## YDL012C Lipid-anchored protein YDL012C in Saccharomyces cerevisiae

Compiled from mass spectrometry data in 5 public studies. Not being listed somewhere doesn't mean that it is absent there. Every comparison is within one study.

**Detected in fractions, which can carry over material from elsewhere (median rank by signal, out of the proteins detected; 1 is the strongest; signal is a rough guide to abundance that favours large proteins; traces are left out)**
• cultured cells, mitochondria | no. 530 of 2800 (1 study)

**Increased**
• 2 h glycerol at 37°C vs glucose, wild type, in Saccharomyces cerevisiae BY4741 cells: 1.5x (n=4)
• 37 °C vs 23 °C in wild type, in mitochondria isolated from Saccharomyces cerevisiae YPH499 cells: 1.5x (n=4)

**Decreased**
• 37 °C for 60 min vs 25 °C, wild type, in Saccharomyces cerevisiae cells: 2.3x (n=3)
• desiccated and rehydrated soluble fraction vs total lysate, in clarified lysate of Saccharomyces cerevisiae BY4742 cells from log-phase culture: 2.4x (n=3)

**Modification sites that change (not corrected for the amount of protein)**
• S20 phosphorylation (Q12489): nitrogen starvation vs exponential growth, wild type, in Saccharomyces cerevisiae wild-type cells grown in synthetic dextrose complete medium: 1.6x higher (n=6)